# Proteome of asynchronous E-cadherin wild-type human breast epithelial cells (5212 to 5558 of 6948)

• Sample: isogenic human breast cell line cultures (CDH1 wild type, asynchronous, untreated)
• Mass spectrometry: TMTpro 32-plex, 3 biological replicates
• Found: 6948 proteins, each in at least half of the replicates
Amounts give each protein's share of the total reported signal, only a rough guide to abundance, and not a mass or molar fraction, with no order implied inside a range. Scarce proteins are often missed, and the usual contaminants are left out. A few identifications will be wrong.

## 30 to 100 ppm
ABL2 (Tyrosine-protein kinase ABL2) [P42684]; AGAP3 (Arf-GAP with GTPase, ANK repeat and PH domain-containing protein 3) [Q96P47]; AKT3 (RAC-gamma serine/threonine-protein kinase) [Q9Y243]; ALAD (Delta-aminolevulinic acid dehydratase) [P13716]; AMBRA1 (Activating molecule in BECN1-regulated autophagy protein 1) [Q9C0C7]; AMZ2 (Archaemetzincin-2) [Q86W34]; ARPC1A (Actin-related protein 2/3 complex subunit 1A) [Q92747]; ARRDC1 (Arrestin domain-containing protein 1) [Q8N5I2]; ATF2 (Cyclic AMP-dependent transcription factor ATF-2) [P15336]; ATG101 (Autophagy-related protein 101) [Q9BSB4]; ATN1 (Atrophin-1) [P54259]; ATP5F1D (ATP synthase F(1) complex subunit delta, mitochondrial) [P30049]; ATPAF2 (ATP synthase mitochondrial F1 complex assembly factor 2) [Q8N5M1]; B4GAT1 (Beta-1,4-glucuronyltransferase 1) [O43505]; BCL2L1 (Bcl-2-like protein 1) [Q07817]; BCL9L (B-cell CLL/lymphoma 9-like protein) [Q86UU0]; BLOC1S2 (Biogenesis of lysosome-related organelles complex 1 subunit 2) [Q6QNY1]; BRAF (Serine/threonine-protein kinase B-raf) [P15056]; BRCA2 (Breast cancer type 2 susceptibility protein) [P51587].
BRF1 (Transcription factor IIIB 90 kDa subunit) [Q92994]; BTBD9 (BTB/POZ domain-containing protein 9) [Q96Q07]; C11orf68 (UPF0696 protein C11orf68) [Q9H3H3]; C14orf119 (Uncharacterized protein C14orf119) [Q9NWQ9]; C3orf38 (Uncharacterized protein C3orf38) [Q5JPI3]; CBX4 (E3 SUMO-protein ligase CBX4) [O00257]; CCDC120 (Coiled-coil domain-containing protein 120) [Q96HB5]; CCND1 (G1/S-specific cyclin-D1) [P24385]; CCNY (Cyclin-Y) [Q8ND76]; CD151 (CD151 antigen) [P48509]; CD82 (CD82 antigen) [P27701]; CDC45 (Cell division control protein 45 homolog) [O75419]; CDKN2AIPNL (CDKN2AIP N-terminal-like protein) [Q96HQ2]; CENPO (Centromere protein O) [Q9BU64]; CENPS (Centromere protein S) [Q8N2Z9]; CEP128 (Centrosomal protein of 128 kDa) [Q6ZU80]; CEP135 (Centrosomal protein of 135 kDa) [Q66GS9]; CGN (Cingulin) [Q9P2M7]; CHMP1A (Charged multivesicular body protein 1a) [Q9HD42].
CHMP1B (Charged multivesicular body protein 1b) [Q7LBR1]; CIR1 (Corepressor interacting with RBPJ 1) [Q86X95]; CISD1 (CDGSH iron-sulfur domain-containing protein 1) [Q9NZ45]; CLCN7 (H(+)/Cl(-) exchange transporter 7) [P51798]; CLMP (CXADR-like membrane protein) [Q9H6B4]; CNNM3 (Metal transporter CNNM3) [Q8NE01]; CNOT4 (CCR4-NOT transcription complex subunit 4) [O95628]; CPTP (Ceramide-1-phosphate transfer protein) [Q5TA50]; CRAT (Carnitine O-acetyltransferase) [P43155]; CSPP1 (Centrosome and spindle pole-associated protein 1) [Q1MSJ5]; CTAGE15 (cTAGE family member 15) [A4D2H0]; CTH (Cystathionine gamma-lyase) [P32929]; CYB5R4 (Cytochrome b5 reductase 4) [Q7L1T6]; DAGLB (Diacylglycerol lipase-beta) [Q8NCG7]; DAP (Death-associated protein 1) [P51397]; DENND10P1 (Putative DENN domain-containing protein 10 B) [Q6NSW5]; DENND1A (DENN domain-containing protein 1A) [Q8TEH3]; DEPDC5 (GATOR1 complex protein DEPDC5) [O75140]; DHX35 (Probable ATP-dependent RNA helicase DHX35) [Q9H5Z1].
DPH2 (2-(3-amino-3-carboxypropyl)histidine synthase subunit 2) [Q9BQC3]; DPP8 (Dipeptidyl peptidase 8) [Q6V1X1]; DTNB (Dystrobrevin beta) [O60941]; DYNC2H1 (Cytoplasmic dynein 2 heavy chain 1) [Q8NCM8]; EMB (Embigin) [Q6PCB8]; EMD (Emerin) [P50402]; ESCO2 (N-acetyltransferase ESCO2) [Q56NI9]; ETNK1 (Ethanolamine kinase 1) [Q9HBU6]; FANCG (Fanconi anemia group G protein) [O15287]; FBXL17 (F-box/LRR-repeat protein 17) [Q9UF56]; FHIP1A (FHF complex subunit HOOK-interacting protein 1A) [Q05DH4]; FHL1 (Four and a half LIM domains protein 1) [Q13642]; FHOD3 (FH1/FH2 domain-containing protein 3) [Q2V2M9]; FKBP7 (Peptidyl-prolyl cis-trans isomerase FKBP7) [Q9Y680]; GALNT1 (Polypeptide N-acetylgalactosaminyltransferase 1) [Q10472]; GDAP2 (Ganglioside-induced differentiation-associated protein 2) [Q9NXN4]; GK (Glycerol kinase) [P32189]; GLRX (Glutaredoxin-1) [P35754]; GLTP (Glycolipid transfer protein) [Q9NZD2].
GPRC5A (Retinoic acid-induced protein 3) [Q8NFJ5]; GTPBP3 (5-taurinomethyluridine-[tRNA] synthase subunit GTPB3, mitochondrial) [Q969Y2]; H3C1 (Histone H3.1) [P68431]; HDGFL3 (Hepatoma-derived growth factor-related protein 3) [Q9Y3E1]; HIRIP3 (HIRA-interacting protein 3) [Q9BW71]; HSD17B11 (Estradiol 17-beta-dehydrogenase 11) [Q8NBQ5]; HUS1 (Checkpoint protein HUS1) [O60921]; IGSF3 (Immunoglobulin superfamily member 3) [O75054]; IMUP (Immortalization up-regulated protein) [Q9GZP8]; IRF2BPL (Probable E3 ubiquitin-protein ligase IRF2BPL) [Q9H1B7]; ISCA1 (Iron-sulfur cluster assembly 1 homolog, mitochondrial) [Q9BUE6]; KANSL2 (KAT8 regulatory NSL complex subunit 2) [Q9H9L4]; KAT2A (Histone acetyltransferase KAT2A) [Q92830]; KAT7 (Histone acetyltransferase KAT7) [O95251]; KATNA1 (Katanin p60 ATPase-containing subunit A1) [O75449]; KCMF1 (E3 ubiquitin-protein ligase KCMF1) [Q9P0J7]; KDM4B (Lysine-specific demethylase 4B) [O94953]; KIF18A (Kinesin-like protein KIF18A) [Q8NI77]; KIF18B (Kinesin-like protein KIF18B) [Q86Y91].
KLC4 (Kinesin light chain 4) [Q9NSK0]; KLHL26 (Kelch-like protein 26) [Q53HC5]; KLHL7 (Kelch-like protein 7) [Q8IXQ5]; L1CAM (Neural cell adhesion molecule L1) [P32004]; LRP1 (Prolow-density lipoprotein receptor-related protein 1) [Q07954]; LSM5 (U6 snRNA-associated Sm-like protein LSm5) [Q9Y4Y9]; LZTS2 (Leucine zipper putative tumor suppressor 2) [Q9BRK4]; M6PR (Cation-dependent mannose-6-phosphate receptor) [P20645]; MAN1A2 (Mannosyl-oligosaccharide 1,2-alpha-mannosidase IB) [O60476]; MAN2C1 (Alpha-mannosidase 2C1) [Q9NTJ4]; MASTL (Serine/threonine-protein kinase greatwall) [Q96GX5]; MBD4 (Methyl-CpG-binding domain protein 4) [O95243]; MCUR1 (Mitochondrial calcium uniporter regulator 1) [Q96AQ8]; MED21 (Mediator of RNA polymerase II transcription subunit 21) [Q13503]; MED7 (Mediator of RNA polymerase II transcription subunit 7) [O43513]; MGAT1 (Alpha-1,3-mannosyl-glycoprotein 2-beta-N-acetylglucosaminyltransferase) [P26572]; MINDY2 (Ubiquitin carboxyl-terminal hydrolase MINDY-2) [Q8NBR6]; MIS18BP1 (Mis18-binding protein 1) [Q6P0N0]; MKNK1 (MAP kinase-interacting serine/threonine-protein kinase 1) [Q9BUB5].
MKRN2 (E3 ubiquitin-protein ligase makorin-2) [Q9H000]; MMGT1 (ER membrane protein complex subunit 5) [Q8N4V1]; MRM3 (rRNA methyltransferase 3, mitochondrial) [Q9HC36]; MSRB2 (Methionine-R-sulfoxide reductase B2, mitochondrial) [Q9Y3D2]; MTERF3 (Transcription termination factor 3, mitochondrial) [Q96E29]; MTG1 (Mitochondrial ribosome-associated GTPase 1) [Q9BT17]; MTMR14 (Phosphatidylinositol-3,5-bisphosphate 3-phosphatase MTMR14) [Q8NCE2]; MTO1 (5-taurinomethyluridine-[tRNA] synthase subunit MTO1, mitochondrial) [Q9Y2Z2]; MTSS1 (Protein MTSS 1) [O43312]; N4BP2 (NEDD4-binding protein 2) [Q86UW6]; NDUFAF4 (NADH dehydrogenase [ubiquinone] 1 alpha subcomplex assembly factor 4) [Q9P032]; NDUFB4 (NADH dehydrogenase [ubiquinone] 1 beta subcomplex subunit 4) [O95168]; NEURL4 (Neuralized-like protein 4) [Q96JN8]; NKAP (NF-kappa-B-activating protein) [Q8N5F7]; NOTCH2 (Neurogenic locus notch homolog protein 2) [Q04721]; NSMAF (Protein FAN) [Q92636]; NT5DC3 (5'-nucleotidase domain-containing protein 3) [Q86UY8]; OCC1 (Overexpressed in colon carcinoma 1 protein) [Q8TAD7]; ODF2 (Outer dense fiber protein 2) [Q5BJF6].
OSBPL10 (Oxysterol-binding protein-related protein 10) [Q9BXB5]; OSBPL11 (Oxysterol-binding protein-related protein 11) [Q9BXB4]; PAAT (ATPase PAAT) [Q9H8K7]; PANK3 (Pantothenate kinase 3) [Q9H999]; PASK (PAS domain-containing serine/threonine-protein kinase) [Q96RG2]; PHACTR2 (Phosphatase and actin regulator 2) [O75167]; PHF5A (PHD finger-like domain-containing protein 5A) [Q7RTV0]; PHKA2 (Phosphorylase b kinase regulatory subunit alpha, liver isoform) [P46019]; PIAS1 (E3 SUMO-protein ligase PIAS1) [O75925]; PIN4 (Peptidyl-prolyl cis-trans isomerase NIMA-interacting 4) [Q9Y237]; PKIG (cAMP-dependent protein kinase inhibitor gamma) [Q9Y2B9]; PLCD3 (1-phosphatidylinositol 4,5-bisphosphate phosphodiesterase delta-3) [Q8N3E9]; PLEKHF2 (Pleckstrin homology domain-containing family F member 2) [Q9H8W4]; PLEKHG5 (Pleckstrin homology domain-containing family G member 5) [O94827]; PLXDC2 (Plexin domain-containing protein 2) [Q6UX71]; POLD3 (DNA polymerase delta subunit 3) [Q15054]; POLE2 (DNA polymerase epsilon subunit 2) [P56282]; POLR1D (DNA-directed RNA polymerases I and III subunit RPAC2) [P0DPB6]; PPCDC (Phosphopantothenoylcysteine decarboxylase) [Q96CD2].
PPP1R2 (Protein phosphatase inhibitor 2) [P41236]; PRCP (Lysosomal Pro-X carboxypeptidase) [P42785]; PRDM15 (PR domain zinc finger protein 15) [P57071]; PTS (6-pyruvoyl tetrahydrobiopterin synthase) [Q03393]; PYROXD1 (Pyridine nucleotide-disulfide oxidoreductase domain-containing protein 1) [Q8WU10]; RABAC1 (Prenylated Rab acceptor protein 1) [Q9UI14]; RAC2 (Ras-related C3 botulinum toxin substrate 2) [P15153]; RAD54L2 (Helicase ARIP4) [Q9Y4B4]; RBM7 (RNA-binding protein 7) [Q9Y580]; REEP3 (Receptor expression-enhancing protein 3) [Q6NUK4]; REL (Proto-oncogene c-Rel) [Q04864]; RERE (Arginine-glutamic acid dipeptide repeats protein) [Q9P2R6]; RFTN1 (Raftlin) [Q14699]; RGPD8 (RANBP2-like and GRIP domain-containing protein 8) [O14715]; RIMOC1 (RAB7A-interacting MON1-CCZ1 complex subunit 1) [A6NDU8]; RNF149 (E3 ubiquitin-protein ligase RNF149) [Q8NC42]; RNF187 (E3 ubiquitin-protein ligase RNF187) [Q5TA31]; RNF216 (E3 ubiquitin-protein ligase RNF216) [Q9NWF9]; RNF220 (E3 ubiquitin-protein ligase RNF220) [Q5VTB9].
RPE (Ribulose-phosphate 3-epimerase) [Q96AT9]; RPUSD4 (Pseudouridylate synthase RPUSD4, mitochondrial) [Q96CM3]; SAP130 (Histone deacetylase complex subunit SAP130) [Q9H0E3]; SASS6 (Spindle assembly abnormal protein 6 homolog) [Q6UVJ0]; SERGEF (Secretion-regulating guanine nucleotide exchange factor) [Q9UGK8]; SETD1A (Histone-lysine N-methyltransferase SETD1A) [O15047]; SGPP1 (Sphingosine-1-phosphate phosphatase 1) [Q9BX95]; SIRT2 (NAD-dependent protein deacetylase sirtuin-2) [Q8IXJ6]; SLC26A6 (Solute carrier family 26 member 6) [Q9BXS9]; SLC27A3 (Long-chain fatty acid transport protein 3) [Q5K4L6]; SLC29A1 (Equilibrative nucleoside transporter 1) [Q99808]; SLC36A1 (Proton-coupled amino acid transporter 1) [Q7Z2H8]; SMYD3 (Histone-lysine N-methyltransferase SMYD3) [Q9H7B4]; SMYD5 (Protein-lysine N-trimethyltransferase SMYD5) [Q6GMV2]; SNX24 (Sorting nexin-24) [Q9Y343]; SPIN1 (Spindlin-1) [Q9Y657]; SPRYD7 (SPRY domain-containing protein 7) [Q5W111]; SRCAP (Helicase SRCAP) [Q6ZRS2]; SRSF6 (Serine/arginine-rich splicing factor 6) [Q13247].
SRSF7 (Serine/arginine-rich splicing factor 7) [Q16629]; SSU72 (RNA polymerase II subunit A C-terminal domain phosphatase SSU72) [Q9NP77]; STX10 (Syntaxin-10) [O60499]; STX17 (Syntaxin-17) [P56962]; SULT1A4 (Sulfotransferase 1A4) [P0DMN0]; SVEP1 (Sushi, von Willebrand factor type A, EGF and pentraxin domain-containing protein 1) [Q4LDE5]; SYNJ2 (Synaptojanin-2) [O15056]; SZT2 (KICSTOR complex protein SZT2) [Q5T011]; TAF5L (TAF5-like RNA polymerase II p300/CBP-associated factor-associated factor 65 kDa subunit 5L) [O75529]; TARBP2 (RISC-loading complex subunit TARBP2) [Q15633]; TBC1D8B (TBC1 domain family member 8B) [Q0IIM8]; TCF12 (Transcription factor 12) [Q99081]; TDG (G/T mismatch-specific thymine DNA glycosylase) [Q13569]; TIMM9 (Mitochondrial import inner membrane translocase subunit Tim9) [Q9Y5J7]; TK1 (Thymidine kinase, cytosolic) [P04183]; TLK2 (Serine/threonine-protein kinase tousled-like 2) [Q86UE8]; TMCO6 (Transmembrane and coiled-coil domain-containing protein 6) [Q96DC7]; TMED3 (Transmembrane emp24 domain-containing protein 3) [Q9Y3Q3]; TMED4 (Transmembrane emp24 domain-containing protein 4) [Q7Z7H5].
TMEM175 (Endosomal/lysosomal proton channel TMEM175) [Q9BSA9]; TMEM223 (Transmembrane protein 223) [A0PJW6]; TPBG (Trophoblast glycoprotein) [Q13641]; TPRN (Taperin) [Q4KMQ1]; TRABD (TraB domain-containing protein) [Q9H4I3]; TRIAP1 (TP53-regulated inhibitor of apoptosis 1) [O43715]; TRIM7 (E3 ubiquitin-protein ligase TRIM7) [Q9C029]; TRIOBP (TRIO and F-actin-binding protein) [Q9H2D6]; TRUB2 (Pseudouridylate synthase TRUB2, mitochondrial) [O95900]; TSC22D1 (TSC22 domain family protein 1) [Q15714]; TSEN15 (tRNA-splicing endonuclease subunit Sen15) [Q8WW01]; TTC12 (Tetratricopeptide repeat protein 12) [Q9H892]; TVP23B (Golgi apparatus membrane protein TVP23 homolog B) [Q9NYZ1]; TXNIP (Thioredoxin-interacting protein) [Q9H3M7]; UBE2G1 (Ubiquitin-conjugating enzyme E2 G1) [P62253]; UBE3D (E3 ubiquitin-protein ligase E3D) [Q7Z6J8]; UEVLD (Ubiquitin-conjugating enzyme E2 variant 3) [Q8IX04]; USP22 (Ubiquitin carboxyl-terminal hydrolase 22) [Q9UPT9]; USP4 (Ubiquitin carboxyl-terminal hydrolase 4) [Q13107].
VAMP4 (Vesicle-associated membrane protein 4) [O75379]; VDR (Vitamin D3 receptor) [P11473]; XPA (DNA repair protein complementing XP-A cells) [P23025]; XRCC1 (DNA repair protein XRCC1) [P18887]; ZC3HAV1L (Zinc finger CCCH-type antiviral protein 1-like) [Q96H79]; ZCCHC3 (Zinc finger CCHC domain-containing protein 3) [Q9NUD5]; ZFPL1 (Zinc finger protein-like 1) [O95159]; ZFYVE27 (Protrudin) [Q5T4F4]; ZNF770 (Zinc finger protein 770) [Q6IQ21]; ZNF845 (Zinc finger protein 845) [Q96IR2]; ZNG1C (Zinc-regulated GTPase metalloprotein activator 1C) [Q5JTY5]; ZRSR2 (U2 small nuclear ribonucleoprotein auxiliary factor 35 kDa subunit-related protein 2) [Q15696].

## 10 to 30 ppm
ABCA12 (Glucosylceramide transporter ABCA12) [Q86UK0]; ABHD17C (Alpha/beta hydrolase domain-containing protein 17C) [Q6PCB6]; ACAD10 (Acyl-CoA dehydrogenase family member 10) [Q6JQN1]; ATP11A (Phospholipid-transporting ATPase IH) [P98196]; ATP6V0A4 (V-type proton ATPase 116 kDa subunit a 4) [Q9HBG4]; B3GLCT (Beta-1,3-glucosyltransferase) [Q6Y288]; BICRA (BRD4-interacting chromatin-remodeling complex-associated protein) [Q9NZM4]; BLOC1S6 (Biogenesis of lysosome-related organelles complex 1 subunit 6) [Q9UL45]; BORCS5 (BLOC-1-related complex subunit 5) [Q969J3]; BRD9 (Bromodomain-containing protein 9) [Q9H8M2]; C8orf82 (UPF0598 protein C8orf82) [Q6P1X6]; CAMLG (Guided entry of tail-anchored proteins factor CAMLG) [P49069]; CAMSAP3 (Calmodulin-regulated spectrin-associated protein 3) [Q9P1Y5]; CASTOR2 (Cytosolic arginine sensor for mTORC1 subunit 2) [A6NHX0]; CAV2 (Caveolin-2) [P51636]; CBX2 (Chromobox protein homolog 2) [Q14781]; CCP110 (Centriolar coiled-coil protein of 110 kDa) [O43303]; CD99 (CD99 antigen) [P14209]; CDC26 (Anaphase-promoting complex subunit CDC26) [Q8NHZ8]; CDK16 (Cyclin-dependent kinase 16) [Q00536]; CDK18 (Cyclin-dependent kinase 18) [Q07002].
CHMP4C (Charged multivesicular body protein 4c) [Q96CF2]; CLK4 (Dual specificity protein kinase CLK4) [Q9HAZ1]; CROCC (Rootletin) [Q5TZA2]; DHRS4 (Dehydrogenase/reductase SDR family member 4) [Q9BTZ2]; DNAAF2 (Protein kintoun) [Q9NVR5]; DPM1 (Dolichol-phosphate mannosyltransferase subunit 1) [O60762]; DPY19L4 (Probable C-mannosyltransferase DPY19L4) [Q7Z388]; ELP6 (Elongator complex protein 6) [Q0PNE2]; FAHD2A (Oxaloacetate tautomerase FAHD2A, mitochondrial) [Q96GK7]; FBXL16 (F-box/LRR-repeat protein 16) [Q8N461]; FMNL1 (Formin-like protein 1) [O95466]; FNIP1 (Folliculin-interacting protein 1) [Q8TF40]; GALT (Galactose-1-phosphate uridylyltransferase) [P07902]; GAREM1 (GRB2-associated and regulator of MAPK protein 1) [Q9H706]; GLA (Alpha-galactosidase A) [P06280]; GLUL (Glutamine synthetase) [P15104]; GNB1L (Guanine nucleotide-binding protein subunit beta-like protein 1) [Q9BYB4]; GOLGA7 (Golgin subfamily A member 7) [Q7Z5G4]; GPATCH1 (G patch domain-containing protein 1) [Q9BRR8]; GTF2H3 (General transcription factor IIH subunit 3) [Q13889]; IGFBP7 (Insulin-like growth factor-binding protein 7) [Q16270].
IQSEC1 (IQ motif and SEC7 domain-containing protein 1) [Q6DN90]; IRX4 (Iroquois-class homeodomain protein IRX-4) [P78413]; JADE2 (E3 ubiquitin-protein ligase Jade-2) [Q9NQC1]; KANSL1 (KAT8 regulatory NSL complex subunit 1) [Q7Z3B3]; KLF16 (Krueppel-like factor 16) [Q9BXK1]; L3HYPDH (Trans-3-hydroxy-L-proline dehydratase) [Q96EM0]; LENG9 (Leukocyte receptor cluster member 9) [Q96B70]; LIN54 (Protein lin-54 homolog) [Q6MZP7]; LIN9 (Protein lin-9 homolog) [Q5TKA1]; LRIF1 (Ligand-dependent nuclear receptor-interacting factor 1) [Q5T3J3]; LYN (Tyrosine-protein kinase Lyn) [P07948]; MAF1 (Repressor of RNA polymerase III transcription MAF1 homolog) [Q9H063]; MAN1B1 (Endoplasmic reticulum mannosyl-oligosaccharide 1,2-alpha-mannosidase) [Q9UKM7]; MED25 (Mediator of RNA polymerase II transcription subunit 25) [Q71SY5]; MFSD12 (Major facilitator superfamily domain-containing protein 12) [Q6NUT3]; MGAT4B (Alpha-1,3-mannosyl-glycoprotein 4-beta-N-acetylglucosaminyltransferase B) [Q9UQ53]; MRPL53 (Large ribosomal subunit protein mL53) [Q96EL3]; NBPF8 (NBPF family member NBPF8) [Q3BBV2]; NCKAP5L (Nck-associated protein 5-like) [Q9HCH0]; NDUFC1 (NADH dehydrogenase [ubiquinone] 1 subunit C1, mitochondrial) [O43677]; NFKBIE (NF-kappa-B inhibitor epsilon) [O00221].
NR2F6 (Nuclear receptor subfamily 2 group F member 6) [P10588]; NUDT3 (Diphosphoinositol polyphosphate phosphohydrolase 1) [O95989]; OCLN (Occludin) [Q16625]; PAFAH1B2 (Platelet-activating factor acetylhydrolase IB subunit alpha2) [P68402]; PARP9 (Protein mono-ADP-ribosyltransferase PARP9) [Q8IXQ6]; PEAK1 (Inactive tyrosine-protein kinase PEAK1) [Q9H792]; PIK3R2 (Phosphatidylinositol 3-kinase regulatory subunit beta) [O00459]; PLXNA1 (Plexin-A1) [Q9UIW2]; PPP1R12B (Protein phosphatase 1 regulatory subunit 12B) [O60237]; PRDM2 (PR domain zinc finger protein 2) [Q13029]; PTCD2 (Pentatricopeptide repeat-containing protein 2, mitochondrial) [Q8WV60]; PTPRA (Receptor-type tyrosine-protein phosphatase alpha) [P18433]; RDH11 (Retinol dehydrogenase 11) [Q8TC12]; RFX7 (DNA-binding protein RFX7) [Q2KHR2]; RNF113A (E3 ubiquitin-protein ligase RNF113A) [O15541]; SCNN1A (Epithelial sodium channel subunit alpha) [P37088]; SDHAF4 (Succinate dehydrogenase assembly factor 4, mitochondrial) [Q5VUM1]; SEC11A (Signal peptidase complex catalytic subunit SEC11A) [P67812]; SIK3 (Serine/threonine-protein kinase SIK3) [Q9Y2K2]; SIMC1 (SUMO-interacting motif-containing protein 1) [Q8NDZ2]; SLC7A2 (Cationic amino acid transporter 2) [P52569].
SNAPC3 (snRNA-activating protein complex subunit 3) [Q92966]; SNIP1 (Smad nuclear-interacting protein 1) [Q8TAD8]; SS18 (Protein SSXT) [Q15532]; SUMF1 (Formylglycine-generating enzyme) [Q8NBK3]; TADA3 (Transcriptional adapter 3) [O75528]; TAF5 (Transcription initiation factor TFIID subunit 5) [Q15542]; TBC1D17 (TBC1 domain family member 17) [Q9HA65]; TBC1D22A (TBC1 domain family member 22A) [Q8WUA7]; TBPL1 (TATA box-binding protein-like 1) [P62380]; TK2 (Thymidine kinase 2, mitochondrial) [O00142]; TMEM62 (Transmembrane protein 62) [Q0P6H9]; TOP3A (DNA topoisomerase 3-alpha) [Q13472]; TTC3 (E3 ubiquitin-protein ligase TTC3) [P53804]; TXNL4B (Thioredoxin-like protein 4B) [Q9NX01]; UNC119B (Protein unc-119 homolog B) [A6NIH7]; UQCRQ (Cytochrome b-c1 complex subunit 8) [O14949]; USP6NL (USP6 N-terminal-like protein) [Q92738]; VAMP8 (Vesicle-associated membrane protein 8) [Q9BV40]; VPS72 (Vacuolar protein sorting-associated protein 72 homolog) [Q15906]; WASF3 (Actin-binding protein WASF3) [Q9UPY6]; WDR62 (WD repeat-containing protein 62) [O43379].
ZNF131 (Zinc finger protein 131) [P52739]; ZYG11B (Protein zyg-11 homolog B) [Q9C0D3].